## Protein content of Trypanosoma cruzi Sylvio X10 amastigotes from infected H9-C2 cell cultures [1-389 of 3119]

Amastigotes are the rounded forms that multiply inside the cytoplasm of mammalian host cells. Here, rat H9-C2 cardiomyoblasts were infected with cell-derived trypomastigotes of the TcI strain Sylvio X10. Amastigotes released into the culture supernatant 10 to 12 days later were separated from trypomastigotes on DEAE-Sephadex. Only parasite proteins were searched, so any host material is not represented.

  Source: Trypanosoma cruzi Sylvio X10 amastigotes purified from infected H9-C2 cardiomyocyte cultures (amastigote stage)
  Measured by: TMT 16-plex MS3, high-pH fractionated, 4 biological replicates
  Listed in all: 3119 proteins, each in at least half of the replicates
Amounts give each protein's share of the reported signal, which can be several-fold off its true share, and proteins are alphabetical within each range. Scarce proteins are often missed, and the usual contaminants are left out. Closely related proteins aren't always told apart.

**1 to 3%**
  Tubulin beta chain (C3747_133g40) [Q8STF3]
  Putative heat shock protein 70 (Hsp70) (C4B63_137g41) [A0A2V2VWM0]
  Chaperonin HSP60, mitochondrial, putative (MOQ_003716) [K2NC28]
  Tubulin alpha chain (Q26973)

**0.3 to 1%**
  Putative heat shock protein 110 (C3747_228g14) [A0A2V2VS20]
  Putative heat shock 70 kDa protein, mitochondrial (C3747_28g90) [A0A2V2X495]
  Calreticulin (C4B63_104g78) [A0A2V2UP73]
  Glyceraldehyde-3-phosphate dehydrogenase (C4B63_18g232) [A0A2V2VK14]
  Phosphoglycerate kinase (C4B63_22g312) [A0A2V2VLY5]
  thioredoxin-dependent peroxiredoxin (C4B63_26g257) [A0A2V2UHE6]
  Histone H2B (C4B63_303g6) [A0A2V2ULD7]
  Putative trans-sialidase, Group II (C4B63_37g376) [A0A2V2VA74]
  Citrate synthase (C4B63_4g184) [A0A2V2VYV2]
  Aconitate hydratase (C4B63_4g324) [A0A2V2W0E2]
  ATP synthase subunit alpha, mitochondrial (C4B63_91g37) [A0A2V2UWE8]
  Putative trans-sialidase, Group II (C4B63_94g89) [A0A2V2UTF4]
  Tr-type G domain-containing protein (ECC02_011813) [A0A7J6XM42]
  Elongation factor 1-alpha (EF-1alpha) [I6LEB3]
  Heat shock-like 85 kDa protein (P06660)
  phosphoenolpyruvate carboxykinase (ATP) (Tc00.1047053508441.20) [Q4DB81]
  Heat shock protein (TCDM_01572) [V5DQB4]
  Clathrin heavy chain (TCDM_03193) [V5BJW2]
  phosphopyruvate hydratase (TCDM_04067) [V5BRU1]
  ATP synthase subunit beta (TCDM_08090) [V5B8F9]
  Glucose-regulated protein 78 (TCDM_08367) [V5BCB8]

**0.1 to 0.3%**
  Prolyl endopeptidase (A0A2R4KLT3)
  Actin (act) [H9AZG3]
  RNA helicase (C3747_117g71) [A0A2V2WDF2]
  Putative ribonucleoprotein p18, mitochondrial (C3747_176g64) [A0A2V2UUS7]
  Activator of Hsp90 ATPase AHSA1-like N-terminal domain-containing protein (C3747_18g224) [A0A2V2X9K1]
  ADP-ribosylation factor (C3747_1g70) [A0A2V2W496]
  Histone H2A (C3747_259g100) [A0A2V2VIK3]
  Putative thiolase protein-like protein (C3747_313g15) [A0A2V2VAW2]
  Nuclear migration protein nudC (C3747_35g154) [A0A2V2X3M0]
  Putative ATP-dependent Clp protease subunit, heat shock protein 104 (HSP104) (C3747_435g4) [A0A2V2UWQ7]
  Putative ADP-ribosylation factor-like protein 3 (C3747_47g39) [A0A2V2WWQ4]
  leucine--tRNA ligase (C3747_48g83) [A0A2V2WVW0]
  Putative heat shock protein 70 (Hsp70) (C3747_4g59) [A0A2V2XQW2]
  Superoxide dismutase (C3747_68g74) [A0A2V2WPQ7]
  Putative heat shock protein DNAJ (C3747_88g53) [A0A2V2WJU5]
  RNA helicase (C3747_9g357) [A0A2V2XGH0]
  Putative intraflagellar transport protein 172 (C4B63_102g74) [A0A2V2USL6]
  Paraflagellar rod protein 2 (C4B63_10g287) [A0A2V2VRV5]
  Guanine deaminase (C4B63_10g404) [A0A2V2VRM7]
  Putative heat shock protein 90 (C4B63_10g439) [A0A2V2VSA5]
  FACT complex subunit (C4B63_10g522) [A0A2V2VSZ8]
  Histone H2B (C4B63_112g84c) [A0A2V2VBT4]
  Succinate--CoA ligase (C4B63_11g8) [A0A2V2VS81]
  Cytochrome c peroxidase, mitochondrial (C4B63_135g21) [A0A2V2US39]
  Ubiquitin-ribosomal protein eL40 fusion protein (C4B63_138g29) [A0A2V2UNX5]
  Putative elongation factor 2 (C4B63_13g157) [A0A2V2VSD7]
  Fructose-bisphosphate aldolase (C4B63_13g270) [A0A2V2VNN9]
  BSD domain-containing protein (C4B63_144g28) [A0A2V2UU50]
  Putative NADP-dependent alcohol hydrogenase (C4B63_145g28) [A0A2V2UNF7]
  Uncharacterized protein (C4B63_149g23) [A0A2V2URA2]
  Trypanothione reductase (C4B63_14g241) [A0A2V2VRK4]
  Inosine-5'-monophosphate dehydrogenase (C4B63_157g32) [A0A2V2UN67]
  Putative NADH-dependent fumarate reductase (C4B63_15g18) [A0A2V2VT04]
  Putative retrotransposon hot spot (RHS) protein (C4B63_164g21) [A0A2V2UMT8]
  Kinesin-like protein (C4B63_16g330) [A0A2V2VLA9]
  Aminopeptidase (C4B63_170g15) [A0A2V2UMG6]
  T-complex protein 1 subunit epsilon (C4B63_17g90) [A0A2V2VNH3]
  Putative AAA ATPase (C4B63_192g3) [A0A2V2ULM3]
  Uncharacterized protein (C4B63_19g11) [A0A2V2ULY7]
  Isocitrate dehydrogenase (C4B63_19g185) [A0A2V2VIQ4]
  Putative 2-oxoglutarate dehydrogenase subunit (C4B63_19g275) [A0A2V2VPK3]
  Clathrin light chain (C4B63_207g1) [A0A2V2UQX4]
  Delta-1-pyrroline-5-carboxylate synthase (C4B63_20g153) [A0A2V2VII7]
  3-hydroxyisobutyryl-CoA hydrolase (C4B63_20g213) [A0A2V2VHV7]
  Coatomer subunit beta (C4B63_22g173) [A0A2V2VIM7]
  Putative ATP-dependent DEAD/H RNA helicase (C4B63_23g275) [A0A2V2VFS2]
  Glucose-6-phosphate isomerase (C4B63_248g14) [A0A2V2UJL7]
  End-binding protein 1 (C4B63_24g176) [A0A2V2VEZ1]
  Flagellar Member 3 (C4B63_24g197) [A0A2V2VFP9]
  Putative nucleolar RNA binding protein (C4B63_26g214) [A0A2V2VE60]
  Arginine kinase (C4B63_26g278) [A0A2V2VDD2]
  Putative retrotransposon hot spot (RHS) protein (C4B63_289g10) [A0A2V2UKQ7]
  Putative I/6 autoantigen (C4B63_293g4) [A0A2V2UKX8]
  Co-chaperone protein P23 (C4B63_2g235) [A0A2V2W1T5]
  Heat shock protein 70 (Hsp70) (C4B63_2g289) [A0A2V2UU00]
  peptidylprolyl isomerase (C4B63_2g294) [Q6V7K6]
  OSM3-like kinesin (C4B63_2g433) [A0A2V2W2K3]
  T-complex protein 1 subunit eta (C4B63_2g690) [A0A2V2W1K9]
  Glucose-6-phosphate 1-dehydrogenase (C4B63_306g12) [A0A2V2UJ99]
  Electron transfer flavoprotein subunit alpha (C4B63_30g145) [A0A2V2VH80]
  Putative vesicle-associated membrane protein (C4B63_31g54) [A0A2V2VEA2]
  Superoxide dismutase (C4B63_31g85) [A0A2V2VGK1]
  Transketolase (C4B63_32g236) [A0A2V2VCH0]
  Putative proteasome regulatory non-ATPase subunit 6 (C4B63_34g309) [A0A2V2VBM9]
  6-phosphogluconolactonase (C4B63_35g191) [A0A2V2V950]
  Flagellar calcium-binding 24 kDa protein (C4B63_35g78) [A0A2V2V8Y7]
  Putative thimet oligopeptidase (C4B63_37g366) [A0A2V2VDU6]
  Putative choline/carnitine O-acyltransferase (C4B63_38g295) [A0A2V2V9W1]
  Putative 14-3-3 protein 1 (C4B63_39g344) [A0A2V2VCY5]
  Putative mitochondrial processing peptidase, beta subunit (C4B63_3g1101) [A0A2V2W2S1]
  threonine--tRNA ligase (C4B63_3g1104) [A0A2V2VZG7]
  oxoglutarate dehydrogenase (succinyl-transferring) (C4B63_40g18) [A0A2V2V6V8]
  Putative Biotin--acetyl-CoA-carboxylase ligase (C4B63_40g25) [A0A2V2V6I0]
  Flagellum attachment zone protein 2 (C4B63_41g229) [A0A2V2V5M8]
  DJ-1/PfpI domain-containing protein (C4B63_42g47) [A0A2V2V7U3]
  ATP synthase subunit gamma, mitochondrial (C4B63_43g126) [A0A2V2VAZ5]
  Letm1 RBD domain-containing protein (C4B63_43g160) [A0A2V2V793]
  Putative ras-related protein RAB1A (C4B63_45g134) [A0A2V2V7W0]
  T-complex protein 1 subunit zeta (C4B63_46g11) [A0A2V2V341]
  Malate dehydrogenase (C4B63_47g34) [A0A2V2V5K2]
  Putative lysosomal alpha-mannosidase (C4B63_47g35) [A0A2V2V971]
  Putative cysteine peptidase (C4B63_480g12) [A0A2V2UHD2]
  Putative trans-sialidase, Group II (C4B63_49g193) [A0A2V2V2E3]
  proline--tRNA ligase (C4B63_4g258) [A0A2V2W2B6]
  Uncharacterized protein (C4B63_4g320) [A0A2V2VZ73]
  Kinesin-like protein (C4B63_4g422) [A0A2V2VYJ2]
  Uncharacterized protein (C4B63_4g515) [A0A2V2VY74]
  DNA/RNA-binding protein Alba-like domain-containing protein (C4B63_51g842c) [A0A2V2V7N5]
  DNA/RNA-binding protein Alba-like domain-containing protein (C4B63_51g844c) [A0A2V2V474]
  Putative calpain-like cysteine peptidase (C4B63_52g312c) [A0A2V2V1U1]
  Prohibitin (C4B63_55g174) [A0A2V2V0Q2]
  Paraflagellar rod protein 2 (C4B63_55g34) [A0A2V2V486]
  Uncharacterized protein (C4B63_55g56) [A0A2V2V320]
  Glutamate dehydrogenase (C4B63_57g131) [O61083]
  Succinate--CoA ligase (C4B63_57g98) [A0A2V2V0C8]
  Protein disulfide-isomerase (C4B63_63g12) [A0A2V2V0S9]
  Putative retrotransposon hot spot (RHS) protein (C4B63_63g145) [A0A2V2V0S1]
  CCT-theta (C4B63_63g16) [A0A2V2V0R0]
  phosphoglycerate mutase (2,3-diphosphoglycerate-independent) (C4B63_63g46) [A0A2V2UY04]
  Putative retrotransposon hot spot protein (RHS,) (C4B63_65g17) [A0A2V2V0B7]
  serine--tRNA ligase (C4B63_70g63) [A0A2V2V2L4]
  Putative 14-3-3 protein 2 (C4B63_70g95) [A0A2V2UWJ7]
  Uncharacterized protein (C4B63_72g84) [A0A2V2UWJ3]
  Putative cytoskeleton associated protein (C4B63_76g22) [A0A2V2UYF6]
  CCR4-NOT transcription complex subunit 1 (C4B63_79g36) [A0A2V2UZC9]
  Putative amidinotransferase (C4B63_7g313) [A0A2V2VUT2]
  RuvB-like helicase (C4B63_7g316) [A0A2V2VXF0]
  Phospholipase B-like (C4B63_83g85) [A0A2V2UYK5]
  Putative Golgi/lysosome glycoprotein 1 (C4B63_87g15) [A0A2V2UWV4]
  Ras-related protein Rab (C4B63_8g188) [A0A2V2VTS6]
  Putative 10 kDa heat shock protein (C4B63_8g2656c) [A0A2V2VTF0]
  Glutathione peroxidase (C4B63_8g485) [A0A2V2VWA8]
  protein disulfide-isomerase (C4B63_8g508) [A0A2V2VW90]
  Pyruvate dehydrogenase E1 component subunit alpha (C4B63_97g19) [A0A2V2UT33]
  Plasma membrane ATPase (C4B63_97g36) [A0A2V2UT56]
  P22 protein (ECC02_000227) [A0A7J6YK94]
  GMP reductase (GMPR) [V5BAV1]
  Kinetoplastid membrane protein 11 (KMP-11) [Q9U6Z1]
  Polyadenylate-binding protein (MOQ_004370) [K2N1D5]
  Epsilon tubulin, putative (MOQ_008090) [K2NGT6]
  thioredoxin-dependent peroxiredoxin (mpx) [O79469]
  25 kDa elongation factor 1-beta (P34827)
  Pyruvate, phosphate dikinase (ppdk2) [Q9GN79]
  Adenosylhomocysteinase (SAHH) [Q7YUF0]
  Ubiquitin-conjugating enzyme-like, putative (Tc00.1047053503999.50) [Q4D439]
  P25-alpha (Tc00.1047053504199.20) [Q4CVJ1]
  High mobility group protein, putative (Tc00.1047053504431.64) [Q4D714]
  Histone H3, putative (Tc00.1047053505931.40) [Q4D0J9]
  Uncharacterized protein (Tc00.1047053506327.50) [Q4DBG6]
  Eukaryotic translation initiation factor 5A (Tc00.1047053506925.120) [Q4E4N4]
  Peptidyl-prolyl cis-trans isomerase (Tc00.1047053506925.300) [Q4E4L9]
  Probable eukaryotic initiation factor 4A (Tc00.1047053506959.30) [Q4DIE1]
  Mitochondrial outer membrane protein porin (Tc00.1047053509129.10) [Q4CLT3]
  Tripartite attachment complex protein 102 (Tc00.1047053509207.40) [Q4DH64]
  GTP-binding nuclear protein (Tc00.1047053509455.80) [Q4DIB9]
  tryptophan--tRNA ligase (Tc00.1047053510647.30) [Q4CTS7]
  Proteasome regulatory non-ATPase subunit 2, putative (Tc00.1047053510901.150) [Q4DXC0]
  6-phosphogluconate dehydrogenase, decarboxylating (TCDM_00158) [V5C2V4]
  Dynamin (TCDM_00247) [V5DTS8]
  Aminopeptidase (TCDM_00251) [V5BSI2]
  Enoyl-CoA hydratase (TCDM_00259) [V5DTT7]
  RRM domain-containing protein (TCDM_00644) [V5BRQ1]
  fumarate hydratase (TCDM_00874) [V5DSN1]
  Vesicle-fusing ATPase (TCDM_00969) [V5DS04]
  ARM-like helical domain-containing protein (TCDM_01035) [V5BAD3]
  Asparagine synthetase a (TCDM_01307) [V5BZ97]
  Carboxypeptidase (TCDM_01553) [V5DQA0]
  Polyadenylate-binding protein (TCDM_01672) [V5BYR2]
  Tetratricopeptide repeat domain 39B (TCDM_02057) [V5BMN7]
  Uncharacterized protein (TCDM_02058) [V5B747]
  Kinesin-like protein (TCDM_02185) [V5B6Q5]
  AMP-activated protein kinase glycogen-binding domain-containing protein (TCDM_02643) [V5BQQ6]
  T-complex protein 1 subunit alpha (TCDM_02683) [V5B5Q0]
  Dihydrolipoyl dehydrogenase (TCDM_02689) [V5BVJ1]
  AB hydrolase-1 domain-containing protein (TCDM_02700) [V5DMC3]
  Regulatory subunit of protein kinase a-like protein (TCDM_02777) [V5DLV2]
  Glutamate dehydrogenase (TCDM_03103) [V5B4M0]
  Importin 1 (TCDM_03362) [V5BTG7]
  Flagellum targeting protein kharon1 (TCDM_03483) [V5B3K7]
  isoleucine--tRNA ligase (TCDM_03509) [V5BJ49]
  AAA+ ATPase domain-containing protein (TCDM_04102) [V5DIG4]
  Carnitine/choline acetyltransferase (TCDM_04302) [V5BH74]
  Phosphotransferase (TCDM_04644) [V5BQ43]
  asparagine--tRNA ligase (TCDM_04713) [V5DGS5]
  Cytochrome c oxidase subunit IV (TCDM_05015) [V5BF65]
  ATP-dependent zinc metallopeptidase (TCDM_05053) [V5BP04]
  Aminopeptidase (TCDM_05225) [V5BNS5]
  Uncharacterized protein (TCDM_05339) [V5AZ24]
  Cytoskeleton-associated protein CAP5.5 (TCDM_05540) [V5DES7]
  Calcium-transporting ATPase (TCDM_06126) [V5BLM1]
  Fatty acyl CoA synthetase 2 (TCDM_06209) [V5AX22]
  Leucine-rich repeat protein (TCDM_06378) [V5BC30]
  Acyl-CoA dehydrogenase (TCDM_06407) [V5DCV2]
  Dynein heavy chain (TCDM_06634) [V5AWC6]
  C2 domain-containing protein (TCDM_06709) [V5BG00]
  J domain-containing protein (TCDM_06728) [V5BKH0]
  Uncharacterized protein (TCDM_06825) [V5BFQ6]
  Uncharacterized protein (TCDM_06838) [V5BB58]
  Flagellar attachment zone protein 1 (TCDM_07343) [V5BAB9]
  Coatomer subunit beta' (TCDM_07381) [V5AUU0]
  Stress-induced protein sti1 (TCDM_07494) [V5AUF3]
  Isocitrate dehydrogenase (TCDM_07659) [V5B9G3]
  Transaldolase (TCDM_08056) [V5BHK0]
  T-complex protein 1 subunit delta (TCDM_09015) [V5AR01]
  ATP-dependent Clp protease subunit (TCDM_09350) [V5AQ73]
  Uncharacterized protein (TCDM_09783) [V5BDR9]
  C2 domain-containing protein (TCDM_11424) [V5B4V3]
  Transmembrane protein (TCDM_14196) [V5B239]
  Ras-related protein rab-2a (TCDM_14336) [V5BBM5]
  Translationally controlled tumor protein (TCTP) (TCDM_14344) [V5DBM6]
  Putative GTP-binding protein RAB11 (Tcrab11) [O60997]
  Tryparedoxin (TPNI) [Q8T8E0]

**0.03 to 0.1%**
  Carboxypeptidase (A0A1B1R0Z5)
  Putative 60S ribosomal protein L9 (C3747_104g112) [A0A2V2ULX3]
  Putative small glutamine-rich tetratricopeptide repeat protein (C3747_104g77) [A0A2V2WG49]
  Putative heat shock protein 70 (C3747_108g91) [A0A2V2WFB2]
  Putative mitochondrial RNA binding protein (C3747_10g436) [A0A2V2VX16]
  Putative aspartate aminotransferase (C3747_11g364) [A0A2V2XEE3]
  Histone H4 (C3747_143g101) [A0A2V2UPG1]
  Uncharacterized protein (C3747_17g589) [A0A2V2XFV0]
  Putative ADP-ribosylation factor (C3747_192g29) [A0A2V2UQG0]
  4E-interacting protein (C3747_1g170) [A0A2V2XMK2]
  Putative Ras-related protein Rab4 (C3747_1g173) [A0A2V2XQ03]
  Putative centrin-4 (C3747_22g1374c) [A0A2V2X7F8]
  ACB domain-containing protein (C3747_23g851c) [A0A2V2X675]
  Putative rieske iron-sulfur protein, mitochondrial (C3747_268g7) [A0A2V2VFL0]
  Putative proteasome alpha 7 subunit (C3747_276g17) [A0A2V2VDX7]
  DNA polymerase (C3747_31g69) [A0A2V2X2U6]
  Putative aldehyde dehydrogenase (C3747_40g144) [A0A2V2WZL1]
  Putative co-chaperone GrpE (C3747_41g203) [A0A2V2X0W6]
  Ancestral coatomer element 1 Sec16/Sec31 domain-containing protein (C3747_44g149) [A0A2V2WXP9]
  Putative oxidoreductase (C3747_47g242) [A0A2V2WYD5]
  60S ribosomal protein L44 (C3747_48g9) [A0A2V2UM93]
  Uncharacterized protein (C3747_55g118) [A0A2V2WTN5]
  Putative ribosomal protein L3 (C3747_63g37) [A0A2V2WWX5]
  DNA/RNA-binding protein Alba-like domain-containing protein (C3747_63g8) [A0A2V2WWU5]
  Putative metacaspase (C3747_78g7) [A0A2V2WLH3]
  Putative calpain cysteine peptidase (C3747_9g251) [A0A2V2XFM0]
  Putative eukaryotic peptide chain release factor subunit 1 (C3747_9g407) [A0A2V2XL74]
  FYVE-type domain-containing protein (C4B63_101g21) [A0A2V2UVE9]
  Succinate dehydrogenase flavoprotein subunit (C4B63_10g402) [A0A2V2UGB7]
  non-specific serine/threonine protein kinase (C4B63_111g39) [A0A2V2URP5]
  urocanate hydratase (C4B63_11g40) [A0A2V2VR98]
  Putative rac serine-threonine kinase (C4B63_11g488) [A0A2V2VQF7]
  Putative mitochondrial RNA binding complex 1 subunit (C4B63_11g93) [A0A2V2VWK8]
  Metal-dependent protein hydrolase (C4B63_122g4) [A0A2V2UPY8]
  Major vault protein (C4B63_128g44) [A0A2V2UTV0]
  Coatomer subunit gamma (C4B63_137g10) [A0A2V2VXJ1]
  Peptidyl-prolyl cis-trans isomerase (C4B63_13g34) [A0A2V2VRC9]
  glutamine synthetase (C4B63_143g20) [A0A2V2VDM5]
  Uncharacterized protein (C4B63_14g184) [A0A2V2VNU3]
  RanBD1 domain-containing protein (C4B63_14g37) [A0A2V2VN03]
  peptidylprolyl isomerase (C4B63_157g28) [A0A2V2UN91]
  T-complex protein 1 subunit gamma (C4B63_16g108) [A0A2V2VPF7]
  PTBP1-like RNA recognition motif 2 domain-containing protein (C4B63_17g64) [A0A2V2VKI9]
  Putative 60S acidic ribosomal protein P2 beta (H6.4) (C4B63_18g838c) [A0A2V2UG83]
  Electron transfer flavoprotein subunit beta (C4B63_19g141) [A0A2V2VJ61]
  Protein G4 (C4B63_19g723c) [A0A2V2VKW4]
  Putative epsin (C4B63_19g80) [A0A2V2VIS1]
  Putative retrotransposon hot spot (RHS) protein (C4B63_1g1402) [A0A2V2W4M4]
  Putative paraflagellar rod component (C4B63_1g39) [A0A2V2W6D9]
  MSP domain-containing protein (C4B63_1g76) [A0A2V2VYH8]
  Putative Flagellar attachment zone protein 1 (C4B63_20g302) [A0A2V2VHR4]
  Uncharacterized protein (C4B63_20g349) [A0A2V2VHL3]
  Nucleolar protein 56 (C4B63_21g255) [A0A2V2VJ67]
  Hemagluttinin family protein (C4B63_21g284) [A0A2V2VH19]
  Nuclear transport factor 2 (C4B63_21g298c) [A0A2V2VGM9]
  Putative Ras-related protein RabX1 (C4B63_21g35) [A0A2V2VMN3]
  Putative nucleoside phosphorylase (C4B63_21g56) [A0A2V2VH53]
  Present in the outer mitochondrial membrane proteome 24 (C4B63_23g217) [A0A2V2VIT8]
  J domain-containing protein (C4B63_24g304) [A0A2V2VHG2]
  Putative retrotransposon hot spot (RHS) protein (C4B63_24g365) [A0A2V2VEA7]
  Putative lipase (C4B63_258g18) [A0A2V2ULV8]
  Malic enzyme (C4B63_28g106) [A0A2V2VF21]
  Uncharacterized protein (C4B63_2g223) [A0A2V2W4Y9]
  60S acidic ribosomal protein P0 (C4B63_2g517) [A0A2V2W3Y9]
  Uncharacterized protein (C4B63_2g700) [A0A2V2W1J9]
  Putative Gim5A protein (C4B63_2g702) [A0A2V2W1J8]
  Putative ubiquitin-activating enzyme E1 (C4B63_2g786) [A0A2V2W1P3]
  Putative mercaptopyruvate sulfurtransferase (C4B63_30g290) [A0A2V2VGV3]
  WW domain-containing protein (C4B63_31g100) [A0A2V2VAF0]
  High-temperature-induced dauer-formation protein (C4B63_32g12) [A0A2V2VA06]
  Plasma membrane ATPase (C4B63_38g53) [A0A2V2V7T1]
  FYVE-type domain-containing protein (C4B63_396g13) [A0A2V2UJV0]
  ARMET C-terminal domain-containing protein (C4B63_3g1120) [A0A2V2VZF7]
  Putative trans-sialidase, Group II (C4B63_41g277) [A0A2V2V9R4]
  GOLD domain-containing protein (C4B63_44g169) [A0A2V2V4T5]
  Putative splicing factor TSR1 (C4B63_45g133) [A0A2V2V3L3]
  Putative trans-sialidase, Group V (C4B63_46g113) [A0A2V2V3A6]
  Uncharacterized protein (C4B63_46g53) [A0A2V2V9K1]
  Putative importin beta-1 subunit (C4B63_47g73) [A0A2V2V2Y4]
  Histone chaperone RTT106/FACT complex subunit SPT16-like middle domain-containing protein (C4B63_4g116) [A0A2V2W1X5]
  Putative RNA-binding protein (C4B63_4g429) [A0A2V2W136]
  ADP/ATP translocase (C4B63_4g64) [A0A2V2VZD5]
  Uncharacterized protein (C4B63_4g98) [A0A2V2VZG1]
  dihydrolipoyllysine-residue acetyltransferase (C4B63_57g75) [A0A2V2V2H0]
  Putative dihydrolipoamide acetyltransferase (C4B63_58g142) [A0A2V2UZU4]
  DNA topoisomerase (C4B63_58g50) [A0A2V2UYW9]
  Uncharacterized protein (C4B63_59g114) [A0A2V2UZE9]
  Twinfilin (C4B63_7g81) [A0A2V2VV20]
  Putative sec1-like protein (C4B63_81g50) [A0A2V2UVA1]
  Glyceraldehyde-3-phosphate dehydrogenase (C4B63_81g63) [A0A2V2V0T2]
  Putative replication Factor A 28 kDa subunit (C4B63_83g72) [A0A2V2UUY3]
  Putative trifunctional enzyme alpha subunit, mitochondrial-like protein (C4B63_8g301) [A0A2V2VWN4]
  Putative cysteine synthase (C4B63_90g46) [A0A2V2UTY6]
  C3H1-type domain-containing protein (C4B63_95g32) [A0A2V2UT59]
  Putative mitochondrial processing peptidase alpha subunit (C4B63_95g34) [A0A2V2UTC5]
  NADH-cytochrome b5 reductase (C4B63_9g494) [A0A2V2VY75]
  Calmodulin (CALA2) [P18061]
  WASH complex subunit strumpellin (ECC02_002814) [A0A7J6YDP7]
  Uncharacterized protein (ECC02_002953) [A0A7J6YD77]
  dihydrolipoyllysine-residue succinyltransferase (ECC02_004822) [A0A7J6Y7H5]
  Leishmanolysin-like peptidase (ECC02_012202) [A0A7J6XKT4]
  Protein phosphatase 1, regulatory subunit, putative (MOQ_000868) [K2PD08]
  malate dehydrogenase (O61084)
  Proteasome subunit alpha type (pr29A) [Q3ZMB6]
  Surface protein-1 (Q94798)
  U2 splicing auxiliary factor, putative (Tc00.1047053503577.20) [Q4CM27]
  Protein phosphatase, putative (Tc00.1047053506925.150) [Q4E4N2]
  aspartyl aminopeptidase (Tc00.1047053508153.180) [Q4E673]
  Intraflagellar transport protein B2 (Tc00.1047053508409.40) [Q4DWU0]
  Cofilin/actin depolymerizing factor, putative (Tc00.1047053508411.10) [Q4D8D3]
  60S ribosomal protein L23, putative (Tc00.1047053508461.480) [Q4E4R1]
  Cytochrome c oxidase subunit V, putative (Tc00.1047053508503.20) [Q4D214]
  Ecotin-like protein 2 (Tc00.1047053508533.40) [Q4D4Y5]
  Kinetoplast DNA-associated protein (Tc00.1047053509793.50) [Q4CY60]
  G-actin binding protein, putative (Tc00.1047053509799.30) [Q4DIJ8]
  60S ribosomal protein L26, putative (Tc00.1047053510761.14) [Q4DG45]
  Probable eukaryotic initiation factor 4A (Tc00.1047053511585.190) [Q4E162]
  2-amino-3-ketobutyrate coenzyme A ligase, putative (Tc00.1047053511899.40) [Q4CT37]
  STOP axonemal protein (Tc00.1047053511903.190) [Q4DU76]
  Succinate dehydrogenase [ubiquinone] flavoprotein subunit, mitochondrial (Tc00.1047053511909.40) [Q4D4X1]
  Putative proteasome regulatory ATPase subunit 3 (Tcc1l8.3) [Q8T2Y8]
  Pyruvate kinase (TCDM_00417) [V5C1M1]
  Probable eukaryotic initiation factor 4A (TCDM_00483) [V5BS80]
  t-SNARE coiled-coil homology domain-containing protein (TCDM_00500) [V5BBT6]
  Aminopeptidase (TCDM_00505) [V5BS99]
  Polyprenyl synthase (TCDM_00509) [V5C1S4]
  Malic enzyme (TCDM_00812) [V5BAP6]
  Nucleoporin (TCDM_01574) [V5BYJ7]
  Succinyl-CoA:3-ketoacid-coenzyme A transferase (TCDM_01578) [V5DQB8]
  Cysteine dioxygenase (TCDM_01935) [V5BT74]
  glutamate--tRNA ligase (TCDM_02101) [V5BSE6]
  Kinesin (TCDM_02122) [V5DNV9]
  Elongation factor Tu (TCDM_02373) [V5DN37]
  Coatomer subunit alpha (TCDM_02435) [V5DMR8]
  RuvB-like helicase (TCDM_02750) [V5B579]
  26S proteasome regulatory non-ATPase subunit (TCDM_02960) [V5DLC9]
  Histone H1 (TCDM_02978) [V5DLD7]
  MIF4G domain-containing protein (TCDM_03132) [V5DL88]
  Cilia- and flagella-associated protein 36 (TCDM_03229) [V5DL00]
  EF-hand domain-containing protein (TCDM_03738) [V5DJB6]
  Pyruvate dehydrogenase E1 component subunit beta (TCDM_03948) [V5DIT8]
  Proteasome subunit alpha type (TCDM_04248) [V5B1X4]
  Uncharacterized protein (TCDM_04319) [V5BH81]
  arginine--tRNA ligase (TCDM_04526) [V5BQK5]
  Carbonic anhydrase-like protein (TCDM_04595) [V5BKV6]
  Short chain 3-hydroxyacyl-CoA dehydrogenase (TCDM_04758) [V5BPS0]
  H(+)-exporting diphosphatase (TCDM_04844) [V5BFF6]
  alanine transaminase (TCDM_05026) [V5BJS7]
  Uncharacterized protein (TCDM_05968) [V5AXN2]
  Beta-adaptin (TCDM_05969) [V5DDV1]
  UDP-glucose:glycoprotein glucosyltransferase (TCDM_06519) [V5DCN2]
  Rab GDP dissociation inhibitor (TCDM_06527) [V5BGJ6]
  Replication protein A subunit (TCDM_07088) [V5DBB0]
  Cilia- and flagella-associated protein 52 (TCDM_07459) [V5BIZ5]
  GRAM domain-containing protein (TCDM_07814) [V5D9R6]
  Calcium motive P-type ATPase (TCDM_07968) [V5BHZ2]
  Isovaleryl-coA dehydrogenase (TCDM_08009) [V5B8K6]
  acireductone dioxygenase (Fe(2+)-requiring) (TCDM_08011) [V5D947]
  Ribonucleoside-diphosphate reductase small chain (TCDM_08240) [V5ASN2]
  Prolyl endopeptidase (TCDM_08245) [V5B860]
  Alanine--tRNA ligase (TCDM_08637) [V5BBY0]
  Adenylosuccinate synthetase (TCDM_08690) [V5BBP4]
  propanoyl-CoA C-acyltransferase (TCDM_08701) [V5ARP0]
  Ubiquitin-like 1-activating enzyme E1A (TCDM_08968) [V5BB41]
  Basal body component (TCDM_09536) [V5B9Q6]
  mannose-1-phosphate guanylyltransferase (TCDM_10698) [V5ALW0]
  Chaperone DNAJ protein (TCDM_11062) [V5B5S8]
  Fatty acyl CoA synthetase (TCDM_11993) [V5AZ02]
  Leishmanolysin-like peptidase (TCDM_13526) [V5AII7]
  Ubiquitin-conjugating enzyme e2 (TCDM_14074) [V5BDP3]
  40S ribosomal protein S16 (TCDM_14278) [V5BQ45]
  Uncharacterized protein (TCDM_14364) [V5BT87]

Chaperones lead the list with tubulins: cytosolic, mitochondrial and endoplasmic reticulum HSP70s, HSP60, HSP90 and calreticulin. Histone H2B and group II trans-sialidases, a family that includes amastigote surface proteins, also rank high. These parasites were collected from culture supernatant rather than from inside cells.